Title: LOC100275367 TPR_REGION domain-containing protein, Zea mays

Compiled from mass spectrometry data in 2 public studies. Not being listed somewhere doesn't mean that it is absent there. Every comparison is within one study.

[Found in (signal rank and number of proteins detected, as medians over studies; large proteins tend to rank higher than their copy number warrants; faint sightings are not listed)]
- leaf | #850 of 1200 (1 study)

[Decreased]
- low nitrogen (10% N) vs high nitrogen (100% N) — leaves of popcorn inbred line P2 (high nitrogen use efficiency) at V6 stage — 2.7x (n=3)
- drought (10 days) vs well-watered, in inbred B73 — RuBisCO-depleted leaf extracts of maize inbred B73 — 2.7x (n=3)